Uncharacterized protein (LDBPK_240600), Leishmania donovani

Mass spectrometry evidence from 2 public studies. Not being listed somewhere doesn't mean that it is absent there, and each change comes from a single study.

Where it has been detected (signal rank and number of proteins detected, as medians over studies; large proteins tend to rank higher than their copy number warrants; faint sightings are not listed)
* axenic amastigotes	no. 950 of 2500 (1 study)
* cultured cells	no. 2700 of 5800 (2 studies, 2200 to 3200)

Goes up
* 24 h spermidine starvation vs spermidine-supplemented 0 h — Leishmania donovani spermidine synthase deletion (del-spdsyn) promastigotes — 1.4-fold (n=3)